Title: Succinate--CoA ligase (MGAL_10B061959), Mytilus galloprovincialis [A0A8B6DSZ3]

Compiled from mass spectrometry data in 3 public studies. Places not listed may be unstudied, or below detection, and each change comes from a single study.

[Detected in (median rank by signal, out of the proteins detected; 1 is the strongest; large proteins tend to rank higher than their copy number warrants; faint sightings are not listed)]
* oocytes  rank 160 of 2700 (1 study)
* gill  rank 360 of 3600 (1 study)
* hemocytes  rank 410 of 1100 (1 study)